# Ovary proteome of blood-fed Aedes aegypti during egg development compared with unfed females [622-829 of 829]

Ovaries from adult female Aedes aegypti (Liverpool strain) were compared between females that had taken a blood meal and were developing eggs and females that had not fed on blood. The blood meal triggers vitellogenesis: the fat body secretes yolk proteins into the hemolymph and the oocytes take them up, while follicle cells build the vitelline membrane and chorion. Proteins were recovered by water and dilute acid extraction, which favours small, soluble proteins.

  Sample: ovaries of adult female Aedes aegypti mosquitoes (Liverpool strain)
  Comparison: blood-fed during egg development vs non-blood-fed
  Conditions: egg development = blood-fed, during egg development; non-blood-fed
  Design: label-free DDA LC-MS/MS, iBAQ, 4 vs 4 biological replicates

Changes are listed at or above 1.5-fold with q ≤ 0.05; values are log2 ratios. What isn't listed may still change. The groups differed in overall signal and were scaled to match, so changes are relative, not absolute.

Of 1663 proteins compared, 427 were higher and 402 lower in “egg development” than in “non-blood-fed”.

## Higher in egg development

| id | protein | log2 fold change |
| --- | --- | --- |
| XP_001664307.1 | thioredoxin domain-containing protein 17 | +1.2 |
| XP_001656123.2 | probable prefoldin subunit 2 | +1.2 |
| XP_021699793.1 | superoxide dismutase | +1.2 |
| XP_021705353.1 | YLP motif-containing protein 1 isoform X2 | +1.2 |
| XP_001658961.1 | UMP-CMP kinase | +1.2 |
| XP_001662369.1 | transcription factor BTF3 homolog 4 | +1.2 |
| XP_001654894.1 | lysosome-associated membrane glycoprotein 1 | +1.1 |
| XP_021706918.1 | synapse-associated protein of 47 kDa isoform X4 | +1.1 |
| XP_001650988.2 | nuclear pore glycoprotein p62 | +1.1 |
| XP_021707146.1 | uncharacterized protein LOC5567579 | +1.1 |
| XP_021693061.1 | elongin-B | +1.1 |
| XP_021694832.1 | uncharacterized protein LOC5577042 isoform X2 | +1.1 |
| XP_001653696.1 | 40S ribosomal protein S15Aa | +1.1 |
| XP_001647834.1 | 60S ribosomal protein L12 | +1.1 |
| XP_021698549.1 | NSFL1 cofactor p47 | +1.1 |
| XP_001650201.1 | serine--tRNA ligase, cytoplasmic | +1.1 |
| XP_001648362.2 | MICOS complex subunit Mic19 | +1.1 |
| XP_001647931.1 | 40S ribosomal protein S6 | +1.1 |
| XP_001652824.1 | T-complex protein 1 subunit delta | +1.1 |
| XP_001654799.1 | staphylococcal nuclease domain-containing protein 1 | +1.1 |
| XP_001656820.1 | 40S ribosomal protein S16 | +1.1 |
| XP_021693640.1 | serine-arginine protein 55 isoform X2 | +1.1 |
| XP_021707381.1 | tropomyosin-2 isoform X28 | +1.1 |
| XP_001649906.1 | protein lin-7 homolog C | +1.1 |
| XP_001660391.1 | DNA-directed RNA polymerase II subunit RPB9 | +1.1 |
| XP_001651292.1 | UPF0587 protein GA18326 | +1.1 |
| XP_001648155.1 | U6 snRNA-associated Sm-like protein LSm5 isoform X1 | +1.1 |
| XP_001648594.1 | 60S ribosomal protein L29 | +1.1 |
| XP_001661768.1 | 60S ribosomal protein L27 | +1.0 |
| XP_001653969.1 | 40S ribosomal protein S9 | +1.0 |
| XP_001662665.1 | thioredoxin reductase 1, mitochondrial isoform X4 | +1.0 |
| XP_001649125.1 | ATP synthase subunit d, mitochondrial | +1.0 |
| XP_001653480.2 | uncharacterized protein C05D11.1 | +1.0 |
| XP_011493402.1 | 12 kDa FK506-binding protein | +1.0 |
| XP_021712235.1 | peptidyl-prolyl cis-trans isomerase-like | +1.0 |
| XP_011492944.1 | 60S ribosomal protein L22 | +1.0 |
| XP_021694010.1 | sorting nexin-12 | +1.0 |
| XP_001659922.2 | T-complex protein 1 subunit alpha | +1.0 |
| XP_011493455.1 | probable splicing factor, arginine/serine-rich 6 | +1.0 |
| XP_001654420.1 | polyadenylate-binding protein | +1.0 |
| XP_001656190.1 | 40S ribosomal protein S23 | +1.0 |
| XP_001656504.1 | 60S ribosomal protein L10a isoform X1 | +1.0 |
| XP_001658105.1 | eukaryotic translation initiation factor 3 subunit A | +1.0 |
| XP_021699476.1 | Y-box factor homolog | +0.9 |
| XP_001660320.1 | 40S ribosomal protein S18 | +0.9 |
| XP_021710243.1 | ras-related protein Rab6 isoform X2 | +0.9 |
| XP_001653395.1 | anamorsin homolog | +0.9 |
| XP_001651256.1 | 60S ribosomal protein L35a | +0.9 |
| XP_001652543.1 | proteasome subunit beta type-4 | +0.9 |
| XP_001661827.1 | 40S ribosomal protein S15 | +0.9 |
| XP_001664282.1 | translationally-controlled tumor protein homolog | +0.9 |
| XP_001655146.1 | 40S ribosomal protein S11 | +0.9 |
| XP_001657499.1 | probable elongation factor 1-beta | +0.9 |
| XP_001652434.1 | probable prefoldin subunit 6 | +0.9 |
| XP_001654363.1 | uncharacterized protein LOC5573031 isoform X2 | +0.9 |
| XP_001654587.1 | 40S ribosomal protein S10b | +0.9 |
| XP_001652207.1 | 60S ribosomal protein L18a | +0.9 |
| XP_001662014.1 | protein LSM14 homolog B isoform X2 | +0.9 |
| XP_021701844.1 | ubiquitin-conjugating enzyme E2-17 kDa | +0.8 |
| XP_001661907.1 | actin-interacting protein 1 | +0.8 |
| XP_001648653.1 | 26S proteasome non-ATPase regulatory subunit 4 | +0.8 |
| XP_001648745.1 | CDGSH iron-sulfur domain-containing protein 2 homolog | +0.8 |
| XP_001654080.1 | probable histone-binding protein Caf1 | +0.8 |
| XP_001649285.1 | elongation factor 2 isoform X2 | +0.8 |
| XP_021696259.1 | 60S ribosomal protein L14 | +0.8 |
| XP_001662757.1 | deoxyuridine 5-triphosphate nucleotidohydrolase | +0.8 |
| XP_001663201.1 | cytochrome c oxidase subunit 5B, mitochondrial | +0.8 |
| XP_001652323.1 | myophilin | +0.8 |
| XP_021701850.1 | 60S ribosomal protein L10 | +0.8 |
| XP_001659164.1 | leucine-rich repeat transmembrane neuronal protein 3 | +0.8 |
| XP_001656140.1 | 60S ribosomal protein L7 | +0.8 |
| XP_001651180.1 | 60S ribosomal protein L35 | +0.8 |
| XP_021713031.1 | eukaryotic translation initiation factor 3 subunit D | +0.8 |
| XP_001660169.1 | 40S ribosomal protein S7 | +0.8 |
| XP_001661371.1 | eukaryotic translation initiation factor 3 subunit E | +0.8 |
| XP_021696449.1 | vigilin | +0.8 |
| XP_001656939.1 | 60S acidic ribosomal protein P1 | +0.8 |
| XP_001652354.1 | T-complex protein 1 subunit zeta | +0.7 |
| XP_001659022.1 | 40S ribosomal protein S3 | +0.7 |
| XP_021697144.1 | charged multivesicular body protein 4b | +0.7 |
| XP_001654296.1 | importin-5 | +0.7 |
| XP_001663129.1 | 60S ribosomal protein L11 | +0.7 |
| XP_001655016.1 | 60S acidic ribosomal protein P0 | +0.7 |
| XP_001658149.1 | peroxiredoxin-5, mitochondrial | +0.7 |
| XP_001658844.1 | bleomycin hydrolase isoform X2 | +0.7 |
| XP_001652606.1 | tumor protein D54 isoform X5 | +0.7 |
| XP_001653121.1 | 40S ribosomal protein S8 | +0.7 |
| XP_001663282.1 | guanine nucleotide-binding protein subunit beta-like protein | +0.7 |
| XP_011493435.1 | elongation factor 1-alpha | +0.7 |
| XP_021695708.1 | 60S ribosomal protein L19 | +0.7 |
| XP_021704810.1 | 60S ribosomal protein L13a-like | +0.7 |
| XP_001662411.1 | proliferation-associated protein 2G4 | +0.7 |
| XP_001659482.1 | proteasome subunit beta type-1 | +0.7 |
| XP_001657049.1 | 40S ribosomal protein S13 | +0.7 |
| XP_001659139.1 | 60S ribosomal protein L24 | +0.7 |
| XP_021711974.1 | 40S ribosomal protein S20 | +0.7 |
| XP_021706629.16-phosphogluconatedehydrog | 6-phosphogluconate dehydrogenase, decarboxylating | +0.6 |
| XP_021705544.1 | 60S ribosomal protein L13 | +0.6 |
| XP_001651824.1 | proteasome subunit beta type-3 | +0.6 |
| XP_001662644.1 | proliferating cell nuclear antigen | +0.6 |
| XP_001658903.1 | ubiquitin-conjugating enzyme E2 L3 | +0.6 |

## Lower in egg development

| gene or accession | name | log2 fold change |
| --- | --- | --- |
| XP_021693459.1 | probable ATP-dependent RNA helicase DDX43 | -1.6 |
| XP_021713215.1 | filamin-A isoform X7 | -1.5 |
| XP_001650043.1 | carbonic anhydrase | -1.5 |
| XP_001661831.1 | AP-1 complex subunit beta-1 isoform X4 | -1.5 |
| XP_001648219.1 | probable enoyl-CoA hydratase, mitochondrial | -1.5 |
| XP_021712992.1 | glutamate dehydrogenase, mitochondrial isoform X2 | -1.5 |
| XP_021709566.1 | phagocyte signaling-impaired protein | -1.5 |
| XP_001662954.2 | replication protein A 70 kDa DNA-binding subunit | -1.5 |
| XP_001663974.1 | glia maturation factor gamma | -1.5 |
| XP_001658264.2 | nidogen-2 | -1.5 |
| XP_001661310.1 | paxillin | -1.5 |
| XP_021706303.1 | glutathione S-transferase 1 | -1.5 |
| XP_001664232.2 | ketimine reductase mu-crystallin | -1.5 |
| XP_001658755.1 | glutathione S-transferase 1 | -1.5 |
| XP_021695253.1 | DNA polymerase alpha subunit B | -1.5 |
| XP_001657823.1 | proteasome subunit beta type-6 | -1.5 |
| XP_001662645.1 | DNA replication licensing factor Mcm6 | -1.5 |
| XP_001658356.1 | H/ACA ribonucleoprotein complex subunit 3 | -1.5 |
| XP_001661410.2 | complement component 1 Q subcomponent-binding protein, mitochondrial | -1.5 |
| XP_001648771.2 | uncharacterized protein LOC5564426 | -1.4 |
| XP_021700868.1 | SUMO-activating enzyme subunit 2 | -1.4 |
| XP_021712902.1 | serine/threonine-protein phosphatase 2A activator-like | -1.4 |
| XP_021698308.1 | armadillo repeat-containing protein 6 homolog | -1.4 |
| XP_001652140.1 | pantothenate kinase 4 isoform X2 | -1.4 |
| XP_021698908.1 | UPF0389 protein CG9231 | -1.4 |
| XP_021706115.1 | cytoplasmic dynein 1 intermediate chain isoform X13 | -1.4 |
| XP_021705137.1 | nucleolar complex protein 2 homolog | -1.4 |
| XP_001658321.2 | uncharacterized protein LOC5569090 | -1.4 |
| XP_021712667.1 | actin-related protein 2/3 complex subunit 3-like | -1.4 |
| XP_021705036.1 | cullin-5 | -1.4 |
| XP_001652151.1 | DNA-directed RNA polymerase II 16 kDa polypeptide | -1.4 |
| XP_001661364.1 | mannose-6-phosphate isomerase | -1.4 |
| XP_021700107.1 | heterogeneous nuclear ribonucleoprotein U | -1.4 |
| XP_001657165.1 | la protein homolog | -1.4 |
| XP_001647946.2 | proteasome assembly chaperone 2 | -1.4 |
| XP_001660583.2 | glutamate-rich WD repeat-containing protein 1 | -1.4 |
| XP_001659260.2 | protein PBDC1 | -1.4 |
| XP_001663403.2 | proteasome subunit beta type-5 | -1.4 |
| XP_001655006.1 | protein SET | -1.4 |
| XP_021697939.1 | FAS-associated factor 1 isoform X2 | -1.4 |
| XP_021709146.1 | serine/threonine-protein phosphatase PP1-beta catalytic subunit isoform X2 | -1.3 |
| XP_021700629.1 | exportin-1 | -1.3 |
| XP_021705167.1 | alcohol dehydrogenase class-3 | -1.3 |
| XP_021701099.1 | myosin heavy chain, muscle | -1.3 |
| XP_021696852.1 | ABC transporter F family member 4 isoform X1 | -1.3 |
| XP_001648894.1 | proteasome subunit alpha type-5 | -1.3 |
| XP_001658604.1 | nedd8-activating enzyme E1 regulatory subunit | -1.3 |
| XP_001661657.1 | small nuclear ribonucleoprotein Sm D3 | -1.3 |
| XP_021693106.1 | C-terminal-binding protein isoform X1 | -1.3 |
| XP_001658106.1 | cysteine and histidine-rich domain-containing protein | -1.3 |
| XP_001657046.1 | splicing factor 3B subunit 1 isoform X1 | -1.3 |
| XP_001663434.1 | importin subunit beta isoform X2 | -1.3 |
| XP_021705205.1 | leucine-rich repeat-containing protein 47 | -1.3 |
| XP_001651919.1 | sulfotransferase family cytosolic 1B member 1 | -1.3 |
| XP_001656680.1 | NHP2-like protein 1 homolog | -1.3 |
| XP_021704231.1 | mucin-5B | -1.3 |
| XP_021708578.1 | eukaryotic translation initiation factor 5 | -1.2 |
| XP_001660580.2 | cytochrome b5 | -1.2 |
| XP_001657324.1 | NIF3-like protein 1 | -1.2 |
| XP_011492962.1 | U6 snRNA-associated Sm-like protein LSm6 | -1.2 |
| XP_011493478.16-pyruvoyltetrahydrobiopte | 6-pyruvoyl tetrahydrobiopterin synthase | -1.2 |
| XP_001660337.2 | xaa-Pro aminopeptidase ApepP isoform X2 | -1.2 |
| XP_001654398.2 | rRNA 2-O-methyltransferase fibrillarin | -1.2 |
| XP_021696034.1 | vacuolar protein sorting-associated protein 35 isoform X3 | -1.2 |
| XP_001662952.2 | bifunctional purine biosynthesis protein PURH | -1.2 |
| XP_001659450.1 | probable small nuclear ribonucleoprotein G | -1.2 |
| XP_001653706.2 | glutathione synthetase isoform X2 | -1.1 |
| XP_001648571.1 | ribose-phosphate pyrophosphokinase 1 isoform X4 | -1.1 |
| XP_001653259.2 | 26S proteasome non-ATPase regulatory subunit 10 | -1.1 |
| XP_021693375.1 | protein BCCIP homolog | -1.1 |
| XP_001659166.1 | uncharacterized protein LOC5570480 | -1.1 |
| XP_001650331.1 | tubulin beta chain | -1.1 |
| XP_021696328.1 | actin-binding LIM protein 2 isoform X4 | -1.1 |
| XP_021712041.1 | ATP synthase subunit b, mitochondrial-like | -1.1 |
| XP_001660893.2 | aminoacyl tRNA synthase complex-interacting multifunctional protein 1 | -1.1 |
| XP_021698346.1 | microtubule-associated protein RP/EB family member 1 isoform X3 | -1.1 |
| XP_021693845.1 | guanine deaminase | -1.1 |
| XP_001657403.1 | phosphoglycerate mutase 2 | -1.0 |
| XP_021694843.1 | high mobility group protein DSP1 | -1.0 |
| XP_001662680.2 | probable cytosolic iron-sulfur protein assembly protein Ciao1 | -1.0 |
| XP_001651109.1 | uncharacterized protein LOC5566701 isoform X3 | -1.0 |
| XP_021706173.1 | protein farnesyltransferase/geranylgeranyltransferase type-1 subunit alpha | -1.0 |
| XP_001661764.1 | 60 kDa heat shock protein, mitochondrial | -1.0 |
| XP_021698610.1 | ubiquitin-conjugating enzyme E2 N | -0.9 |
| XP_001662624.1 | histone H2A-beta, sperm | -0.9 |
| XP_001662409.1 | actin-related protein 3 | -0.9 |
| XP_021700108.1 | proteoglycan 4-like | -0.9 |
| XP_021711605.1 | ubiquitin carboxyl-terminal hydrolase 5 | -0.9 |
| XP_001656737.2 | ATP synthase subunit beta, mitochondrial | -0.9 |
| XP_001653664.1 | ubiquitin fusion degradation protein 1 homolog isoform X1 | -0.9 |
| XP_021700879.1 | ATP-dependent RNA helicase vasa | -0.9 |
| XP_001659155.1 | adenosylhomocysteinase | -0.9 |
| XP_021693289.1 | heterogeneous nuclear ribonucleoprotein R isoform X15 | -0.9 |
| XP_001661109.1 | troponin I isoform X2 | -0.9 |
| XP_021697944.1 | cytochrome c oxidase subunit 6B1 | -0.9 |
| XP_001652982.2 | uncharacterized protein LOC5569767 | -0.9 |
| XP_001659470.1 | DNA-directed RNA polymerase II subunit RPB3 | -0.9 |
| XP_001652096.1 | asparagine--tRNA ligase, cytoplasmic | -0.8 |
| XP_021703657.1 | ubiquitin carboxyl-terminal hydrolase 14 | -0.8 |
| XP_001655820.1 | protein krasavietz | -0.7 |
| XP_001655641.2 | heat shock protein 83 | -0.7 |
| XP_001662385.1 | prohibitin-2 isoform X4 | -0.7 |
| XP_021710116.1 | clathrin heavy chain isoform X2 | -0.7 |
| XP_011493091.2 | ABC transporter F family member 4 | -0.6 |
| XP_001649141.1 | transketolase-like protein 2 | -0.6 |
| XP_001652452.1 | serine/threonine-protein phosphatase PP2A 65 kDa regulatory subunit | -0.6 |
| XP_001650853.1 | annexin B10 isoform X1 | -0.6 |